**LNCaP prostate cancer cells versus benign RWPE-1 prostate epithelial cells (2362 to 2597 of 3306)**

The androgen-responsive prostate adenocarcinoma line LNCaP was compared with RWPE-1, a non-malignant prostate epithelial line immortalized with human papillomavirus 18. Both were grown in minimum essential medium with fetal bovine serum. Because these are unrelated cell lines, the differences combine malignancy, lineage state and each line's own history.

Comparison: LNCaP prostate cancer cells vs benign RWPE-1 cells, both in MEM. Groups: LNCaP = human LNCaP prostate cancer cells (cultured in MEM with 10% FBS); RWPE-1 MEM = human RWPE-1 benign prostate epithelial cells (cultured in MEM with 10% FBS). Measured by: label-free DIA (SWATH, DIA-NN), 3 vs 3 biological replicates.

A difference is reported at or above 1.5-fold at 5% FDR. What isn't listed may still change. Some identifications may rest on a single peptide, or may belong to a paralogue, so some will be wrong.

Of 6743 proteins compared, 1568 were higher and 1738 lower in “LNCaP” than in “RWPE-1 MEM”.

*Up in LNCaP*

| symbol | name | fold | q |
| --- | --- | --- | --- |
| GAK | Cyclin-G-associated kinase | 1.8× | 3e-05 |
| PAICS | Bifunctional phosphoribosylaminoimidazole carboxylase/phosphoribosylaminoimidazole succinocarboxamide synthetase | 1.8× | 1e-06 |
| TRAPPC11 | Trafficking protein particle complex subunit 11 | 1.8× | 0.0002 |
| APPL1 | DCC-interacting protein 13-alpha | 1.8× | 1e-06 |
| MORC2 | ATPase MORC2 | 1.8× | 1e-05 |
| KIF21A | Kinesin-like protein KIF21A | 1.8× | 4e-05 |
| NUCB2 | Nucleobindin-2 | 1.8× | 1e-06 |
| ELP2 | Elongator complex protein 2 | 1.8× | 1e-05 |
| GPCPD1 | Glycerophosphocholine phosphodiesterase GPCPD1 | 1.8× | 4e-05 |
| ADISSP | Adipose-secreted signaling protein | 1.8× | 4e-06 |
| PLOD1 | Procollagen-lysine,2-oxoglutarate 5-dioxygenase 1 | 1.8× | 1e-06 |
| TSFM | Elongation factor Ts, mitochondrial | 1.8× | 5e-06 |
| BLOC1S6 | Biogenesis of lysosome-related organelles complex 1 subunit 6 | 1.8× | 0.01 |
| PRDX2 | Peroxiredoxin-2 | 1.8× | 9e-07 |
| SYTL1 | Synaptotagmin-like protein 1 | 1.8× | 0.007 |
| SHMT2 | Serine hydroxymethyltransferase, mitochondrial | 1.8× | 6e-07 |
| CYCS | Cytochrome c | 1.8× | 1e-05 |
| FAM114A1 | Protein NOXP20 | 1.8× | 6e-05 |
| SLC39A10 | Zinc transporter ZIP10 | 1.8× | 0.002 |
| GRTP1 | Growth hormone-regulated TBC protein 1 | 1.8× | 0.04 |
| TMF1 | TATA element modulatory factor | 1.8× | 3e-06 |
| ABCF2 | ATP-binding cassette sub-family F member 2 | 1.8× | 1e-06 |
| MRPL27 | Large ribosomal subunit protein bL27m | 1.8× | 2e-06 |
| ADAM15 | Disintegrin and metalloproteinase domain-containing protein 15 | 1.8× | 4e-05 |
| ENO2 | Gamma-enolase | 1.8× | 4e-05 |
| MTMR6 | Phosphatidylinositol-3,5-bisphosphate 3-phosphatase MTMR6 | 1.8× | 8e-05 |
| TDP1 | Tyrosyl-DNA phosphodiesterase 1 | 1.8× | 0.0004 |
| HIRA | Protein HIRA | 1.8× | 0.04 |
| CLCC1 | Chloride channel CLIC-like protein 1 | 1.8× | 5e-06 |
| HACD3 | Very-long-chain (3R)-3-hydroxyacyl-CoA dehydratase 3 | 1.8× | 1e-06 |
| FKBP4 | Peptidyl-prolyl cis-trans isomerase FKBP4 | 1.8× | 7e-07 |
| DMXL1 | DmX-like protein 1 | 1.8× | 0.0001 |
| OGFOD3 | 2-oxoglutarate and iron-dependent oxygenase domain-containing protein 3 | 1.8× | 0.0003 |
| ATP1A1 | Sodium/potassium-transporting ATPase subunit alpha-1 | 1.8× | 7e-07 |
| TSEN34 | tRNA-splicing endonuclease subunit Sen34 | 1.8× | 2e-05 |
| CASP2 | Caspase-2 | 1.8× | 0.04 |
| PSMC3IP | Homologous-pairing protein 2 homolog | 1.8× | 0.05 |
| POMGNT2 | Protein O-linked-mannose beta-1,4-N-acetylglucosaminyltransferase 2 | 1.8× | 0.0009 |
| UBE4A | Ubiquitin conjugation factor E4 A | 1.8× | 2e-06 |
| MRPL28 | Large ribosomal subunit protein bL28m | 1.8× | 3e-06 |
| POLR3K | DNA-directed RNA polymerase III subunit RPC10 | 1.8× | 0.0001 |
| SLC25A23 | Mitochondrial adenyl nucleotide antiporter SLC25A23 | 1.8× | 0.001 |
| APEX1 | DNA repair nuclease/redox regulator APEX1 | 1.8× | 7e-07 |
| CCS | Copper chaperone for superoxide dismutase | 1.8× | 2e-06 |
| BRD7 | Bromodomain-containing protein 7 | 1.8× | 0.001 |
| VPS26B | Vacuolar protein sorting-associated protein 26B | 1.8× | 4e-05 |
| PCYOX1L | Prenylcysteine oxidase 1-like | 1.8× | 1e-05 |
| MINDY3 | Ubiquitin carboxyl-terminal hydrolase MINDY-3 | 1.8× | 0.0002 |
| EPHX1 | Epoxide hydrolase 1 | 1.8× | 7e-07 |
| C17orf75 | Protein Njmu-R1 | 1.8× | 8e-06 |
| MRPL11 | Large ribosomal subunit protein uL11m | 1.8× | 7e-07 |
| GHDC | GH3 domain-containing protein | 1.8× | 3e-06 |
| RAB4B | Ras-related protein Rab-4B | 1.8× | 0.008 |
| FASN | Fatty acid synthase | 1.8× | 7e-07 |
| LRPAP1 | Alpha-2-macroglobulin receptor-associated protein | 1.8× | 4e-06 |
| NDUFB10 | NADH dehydrogenase [ubiquinone] 1 beta subcomplex subunit 10 | 1.8× | 3e-06 |
| ZDHHC17 | Palmitoyltransferase ZDHHC17 | 1.8× | 0.02 |
| DAP3 | Small ribosomal subunit protein mS29 | 1.8× | 7e-07 |
| PDHA1 | Pyruvate dehydrogenase E1 component subunit alpha, somatic form, mitochondrial | 1.8× | 7e-07 |
| NCBP2AS2 | Protein NCBP2AS2 | 1.8× | 0.03 |
| MAP1S | Microtubule-associated protein 1S | 1.8× | 2e-06 |
| ECHS1 | Enoyl-CoA hydratase, mitochondrial | 1.8× | 7e-07 |
| TIMM50 | Mitochondrial import inner membrane translocase subunit TIM50 | 1.8× | 1e-06 |
| ZDHHC21 | Palmitoyltransferase ZDHHC21 | 1.8× | 0.002 |
| SLC5A6 | Sodium-dependent multivitamin transporter | 1.8× | 0.002 |
| NTHL1 | Endonuclease III-like protein 1 | 1.8× | 0.0007 |
| YIPF6 | Protein YIPF6 | 1.8× | 5e-05 |
| GTPBP8 | GTP-binding protein 8 | 1.8× | 0.0002 |
| MRPS33 | Small ribosomal subunit protein mS33 | 1.8× | 0.0004 |
| AURKAIP1 | Small ribosomal subunit protein mS38 | 1.8× | 0.001 |
| PMVK | Phosphomevalonate kinase | 1.8× | 1e-06 |
| LARP4 | La-related protein 4 | 1.8× | 9e-06 |
| PES1 | Pescadillo homolog | 1.8× | 7e-06 |
| RLIG1 | RNA ligase 1 | 1.8× | 0.0001 |
| SUCLG1 | Succinate--CoA ligase [ADP/GDP-forming] subunit alpha, mitochondrial | 1.8× | 4e-06 |
| MRPL51 | Large ribosomal subunit protein mL51 | 1.8× | 1e-05 |
| DDX42 | ATP-dependent RNA helicase DDX42 | 1.8× | 2e-06 |
| SCPEP1 | Retinoid-inducible serine carboxypeptidase | 1.8× | 7e-07 |
| XPOT | Exportin-T | 1.8× | 1e-06 |
| ARL6IP5 | PRA1 family protein 3 | 1.8× | 2e-05 |
| MRPL24 | Large ribosomal subunit protein uL24m | 1.8× | 9e-07 |
| TRABD | TraB domain-containing protein | 1.8× | 0.0003 |
| KTN1 | Kinectin | 1.8× | 7e-07 |
| TBC1D5 | TBC1 domain family member 5 | 1.8× | 1e-05 |
| PRCP | Lysosomal Pro-X carboxypeptidase | 1.8× | 2e-06 |
| UCKL1 | Uridine-cytidine kinase-like 1 | 1.8× | 3e-05 |
| RCC1L | RCC1-like G exchanging factor-like protein | 1.8× | 2e-05 |
| CIP2A | Protein CIP2A | 1.8× | 0.0005 |
| MRPL40 | Large ribosomal subunit protein mL40 | 1.8× | 5e-05 |
| COG2 | Conserved oligomeric Golgi complex subunit 2 | 1.8× | 1e-05 |
| MRPS14 | Small ribosomal subunit protein uS14m | 1.8× | 8e-05 |
| SIRT5 | NAD-dependent protein deacylase sirtuin-5, mitochondrial | 1.8× | 4e-05 |
| NUDT16 | U8 snoRNA-decapping enzyme | 1.8× | 5e-06 |
| RAB29 | Ras-related protein Rab-7L1 | 1.8× | 3e-05 |
| APRT | Adenine phosphoribosyltransferase | 1.7× | 9e-07 |
| PPT1 | Palmitoyl-protein thioesterase 1 | 1.7× | 2e-05 |
| ADPRS | ADP-ribosylhydrolase ARH3 | 1.7× | 3e-06 |
| SLC12A2 | Solute carrier family 12 member 2 | 1.7× | 3e-06 |
| TTF2 | Transcription termination factor 2 | 1.7× | 0.005 |
| MDH2 | Malate dehydrogenase, mitochondrial | 1.7× | 8e-07 |
| MANEA | Glycoprotein endo-alpha-1,2-mannosidase | 1.7× | 0.001 |
| RABL3 | Rab-like protein 3 | 1.7× | 2e-06 |
| MPP2 | MAGUK p55 subfamily member 2 | 1.7× | 0.04 |
| BBS2 | BBSome complex member BBS2 | 1.7× | 0.005 |
| CPD | Carboxypeptidase D | 1.7× | 8e-06 |
| NDUFAF1 | Complex I intermediate-associated protein 30, mitochondrial | 1.7× | 8e-05 |
| MT-ND2 | NADH-ubiquinone oxidoreductase chain 2 | 1.7× | 0.002 |
| KIF15 | Kinesin-like protein KIF15 | 1.7× | 0.03 |
| AP1S1 | AP-1 complex subunit sigma-1A | 1.7× | 2e-05 |
| CNP | 2',3'-cyclic-nucleotide 3'-phosphodiesterase | 1.7× | 2e-06 |
| TUBB | Tubulin beta chain | 1.7× | 9e-07 |
| CRADD | Death domain-containing protein CRADD | 1.7× | 0.0004 |
| PPP6R2 | Serine/threonine-protein phosphatase 6 regulatory subunit 2 | 1.7× | 0.002 |
| PRMT1 | Protein arginine N-methyltransferase 1 | 1.7× | 2e-06 |
| MRPL49 | Large ribosomal subunit protein mL49 | 1.7× | 2e-06 |
| MRPL12 | Large ribosomal subunit protein bL12m | 1.7× | 0.002 |
| MFSD1 | Lysosomal dipeptide transporter MFSD1 | 1.7× | 0.001 |
| MRPL38 | Large ribosomal subunit protein mL38 | 1.7× | 3e-06 |

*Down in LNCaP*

| symbol | name | fold | q |
| --- | --- | --- | --- |
| WDR46 | WD repeat-containing protein 46 | 1.8× | 1e-05 |
| AAR2 | Protein AAR2 homolog | 1.8× | 0.0002 |
| PYM1 | Partner of Y14 and mago | 1.8× | 1e-05 |
| ORC3 | Origin recognition complex subunit 3 | 1.8× | 0.0001 |
| RNF169 | E3 ubiquitin-protein ligase RNF169 | 1.8× | 0.008 |
| ADK | Adenosine kinase | 1.8× | 2e-06 |
| TAGLN2 | Transgelin-2 | 1.8× | 7e-07 |
| GPN1 | GPN-loop GTPase 1 | 1.8× | 3e-05 |
| METAP2 | Methionine aminopeptidase 2 | 1.8× | 4e-05 |
| RAB11FIP1 | Rab11 family-interacting protein 1 | 1.8× | 5e-05 |
| NFKBIB | NF-kappa-B inhibitor beta | 1.8× | 5e-05 |
| PAFAH1B1 | Platelet-activating factor acetylhydrolase IB subunit beta | 1.8× | 8e-05 |
| HMOX2 | Heme oxygenase 2 | 1.8× | 4e-06 |
| LSM14B | Protein LSM14 homolog B | 1.8× | 2e-05 |
| HADHA | Trifunctional enzyme subunit alpha, mitochondrial | 1.8× | 7e-07 |
| CABLES1 | CDK5 and ABL1 enzyme substrate 1 | 1.8× | 0.0009 |
| HRAS | GTPase HRas | 1.8× | 8e-05 |
| ST3GAL4 | CMP-N-acetylneuraminate-beta-galactosamide-alpha-2,3-sialyltransferase 4 | 1.8× | 0.002 |
| ARRDC1 | Arrestin domain-containing protein 1 | 1.8× | 0.0007 |
| VAPB | Vesicle-associated membrane protein-associated protein B/C | 1.8× | 7e-07 |
| RPE | Ribulose-phosphate 3-epimerase | 1.8× | 2e-05 |
| FNBP1L | Formin-binding protein 1-like | 1.8× | 2e-05 |
| PHLDB1 | Pleckstrin homology-like domain family B member 1 | 1.8× | 0.02 |
| GPS2 | G protein pathway suppressor 2 | 1.8× | 0.0009 |
| LIG1 | DNA ligase 1 | 1.8× | 2e-05 |
| TUBA1A | Tubulin alpha-1A chain | 1.8× | 0.02 |
| TAF3 | Transcription initiation factor TFIID subunit 3 | 1.8× | 0.02 |
| PDCL | Phosducin-like protein | 1.8× | 7e-06 |
| AP3B1 | AP-3 complex subunit beta-1 | 1.8× | 1e-06 |
| MFSD3 | Major facilitator superfamily domain-containing protein 3 | 1.8× | 0.01 |
| STK26 | Serine/threonine-protein kinase 26 | 1.8× | 0.0003 |
| MAST4 | Microtubule-associated serine/threonine-protein kinase 4 | 1.8× | 0.0009 |
| ARHGEF2 | Rho guanine nucleotide exchange factor 2 | 1.8× | 5e-06 |
| BRCC3 | Lys-63-specific deubiquitinase BRCC36 | 1.8× | 0.001 |
| MFSD10 | Major facilitator superfamily domain-containing protein 10 | 1.8× | 0.003 |
| BLMH | Bleomycin hydrolase | 1.8× | 8e-07 |
| SAE1 | SUMO-activating enzyme subunit 1 | 1.8× | 2e-06 |
| HSPA4L | Heat shock 70 kDa protein 4L | 1.8× | 7e-07 |
| ABCF1 | ATP-binding cassette sub-family F member 1 | 1.8× | 7e-07 |
| TTI1 | TELO2-interacting protein 1 homolog | 1.8× | 2e-05 |
| MAL2 | Protein MAL2 | 1.8× | 6e-06 |
| OSBPL11 | Oxysterol-binding protein-related protein 11 | 1.8× | 2e-05 |
| UBR4 | E3 ubiquitin-protein ligase UBR4 | 1.8× | 1e-06 |
| MRM2 | rRNA methyltransferase 2, mitochondrial | 1.8× | 0.0007 |
| UPF2 | Regulator of nonsense transcripts 2 | 1.8× | 7e-06 |
| KIAA1671 | Uncharacterized protein KIAA1671 | 1.8× | 0.003 |
| NIFK | MKI67 FHA domain-interacting nucleolar phosphoprotein | 1.8× | 5e-05 |
| SPPL2A | Signal peptide peptidase-like 2A | 1.8× | 0.002 |
| PROM2 | Prominin-2 | 1.8× | 3e-05 |
| PIK3R4 | Phosphoinositide 3-kinase regulatory subunit 4 | 1.8× | 0.0001 |
| CTDSPL2 | CTD small phosphatase-like protein 2 | 1.8× | 2e-05 |
| EMD | Emerin | 1.8× | 9e-06 |
| PDCD4 | Programmed cell death protein 4 | 1.8× | 1e-06 |
| ZC3H14 | Zinc finger CCCH domain-containing protein 14 | 1.8× | 6e-06 |
| NGDN | Neuroguidin | 1.8× | 6e-05 |
| AP4M1 | AP-4 complex subunit mu-1 | 1.8× | 0.006 |
| DARS1 | Aspartate--tRNA ligase, cytoplasmic | 1.8× | 9e-07 |
| POLE2 | DNA polymerase epsilon subunit 2 | 1.8× | 0.007 |
| MTMR11 | Myotubularin-related protein 11 | 1.8× | 0.0001 |
| STAMBP | STAM-binding protein | 1.8× | 3e-05 |
| ELAVL1 | ELAV-like protein 1 | 1.8× | 2e-05 |
| TMTC3 | Protein O-mannosyl-transferase TMTC3 | 1.8× | 8e-05 |
| RPS6KA1 | Ribosomal protein S6 kinase alpha-1 | 1.8× | 6e-06 |
| NSDHL | Sterol-4-alpha-carboxylate 3-dehydrogenase, decarboxylating | 1.7× | 1e-06 |
| RABGGTA | Geranylgeranyl transferase type-2 subunit alpha | 1.7× | 9e-07 |
| POLD3 | DNA polymerase delta subunit 3 | 1.7× | 0.0004 |
| RBM26 | RNA-binding protein 26 | 1.7× | 2e-06 |
| RABL6 | Rab-like protein 6 | 1.7× | 3e-05 |
| DHCR24 | Delta(24)-sterol reductase | 1.7× | 1e-06 |
| RABIF | Guanine nucleotide exchange factor MSS4 | 1.7× | 2e-06 |
| TOP2B | DNA topoisomerase 2-beta | 1.7× | 0.002 |
| TCERG1 | Transcription elongation regulator 1 | 1.7× | 8e-07 |
| AFG2B | ATPase family gene 2 protein homolog B | 1.7× | 0.0002 |
| CCDC43 | Coiled-coil domain-containing protein 43 | 1.7× | 0.005 |
| NFRKB | Nuclear factor related to kappa-B-binding protein | 1.7× | 0.004 |
| CASKIN2 | Caskin-2 | 1.7× | 0.003 |
| AP3M1 | AP-3 complex subunit mu-1 | 1.7× | 4e-06 |
| ARFGAP2 | ADP-ribosylation factor GTPase-activating protein 2 | 1.7× | 1e-05 |
| ATM | Serine-protein kinase ATM | 1.7× | 0.002 |
| CTCF | Transcriptional repressor CTCF | 1.7× | 0.03 |
| DAGLB | Diacylglycerol lipase-beta | 1.7× | 3e-05 |
| PRKRA | Interferon-inducible double-stranded RNA-dependent protein kinase activator A | 1.7× | 7e-05 |
| YPEL5 | Protein yippee-like 5 | 1.7× | 0.001 |
| ANLN | Anillin | 1.7× | 0.004 |
| RAB35 | Ras-related protein Rab-35 | 1.7× | 3e-06 |
| URB2 | Unhealthy ribosome biogenesis protein 2 homolog | 1.7× | 2e-06 |
| TRAM1 | Translocating chain-associated membrane protein 1 | 1.7× | 0.0001 |
| WTAP | Pre-mRNA-splicing regulator WTAP | 1.7× | 4e-05 |
| MAN2A1 | Alpha-mannosidase 2 | 1.7× | 1e-05 |
| KCTD10 | BTB/POZ domain-containing adapter for CUL3-mediated RhoA degradation protein 3 | 1.7× | 0.0005 |
| RIPK2 | Receptor-interacting serine/threonine-protein kinase 2 | 1.7× | 0.002 |
| HNRNPR | Heterogeneous nuclear ribonucleoprotein R | 1.7× | 3e-06 |
| CDKN1B | Cyclin-dependent kinase inhibitor 1B | 1.7× | 0.0001 |
| TTC28 | Tetratricopeptide repeat protein 28 | 1.7× | 0.0004 |
| NFIB | Nuclear factor 1 B-type | 1.7× | 0.0005 |
| TSPAN14 | Tetraspanin-14 | 1.7× | 0.0003 |
| UBE2C | Ubiquitin-conjugating enzyme E2 C | 1.7× | 0.0009 |
| KIFC3 | Kinesin-like protein KIFC3 | 1.7× | 0.02 |
| PRPF38B | Pre-mRNA-splicing factor 38B | 1.7× | 0.0004 |
| PPP2R5A | Serine/threonine-protein phosphatase 2A 56 kDa regulatory subunit alpha isoform | 1.7× | 0.0001 |
| PPIP5K2 | Inositol hexakisphosphate and diphosphoinositol-pentakisphosphate kinase 2 | 1.7× | 2e-05 |
| WDR33 | pre-mRNA 3' end processing protein WDR33 | 1.7× | 0.0001 |
| PSMD9 | 26S proteasome non-ATPase regulatory subunit 9 | 1.7× | 0.0001 |
| RAB11A | Ras-related protein Rab-11A | 1.7× | 0.009 |
| PIP4P2 | Type 2 phosphatidylinositol 4,5-bisphosphate 4-phosphatase | 1.7× | 0.01 |
| NAA15 | N-alpha-acetyltransferase 15, NatA auxiliary subunit | 1.7× | 2e-06 |
| NRAS | GTPase NRas | 1.7× | 2e-06 |
| SPCS2 | Signal peptidase complex subunit 2 | 1.7× | 1e-06 |
| RNF13 | E3 ubiquitin-protein ligase RNF13 | 1.7× | 0.001 |
| PRPF19 | Pre-mRNA-processing factor 19 | 1.7× | 1e-05 |
| NFKB2 | Nuclear factor NF-kappa-B p100 subunit | 1.7× | 3e-05 |
| HIF1AN | Hypoxia-inducible factor 1-alpha inhibitor | 1.7× | 0.0001 |
| CNNM3 | Metal transporter CNNM3 | 1.7× | 0.0001 |
| C19orf47 | Uncharacterized protein C19orf47 | 1.7× | 0.003 |
| MYL6 | Myosin light polypeptide 6 | 1.7× | 0.0003 |
| IK | Protein Red | 1.7× | 2e-05 |
| DYNC1LI2 | Cytoplasmic dynein 1 light intermediate chain 2 | 1.7× | 1e-06 |
| SKIC3 | Superkiller complex protein 3 | 1.7× | 1e-05 |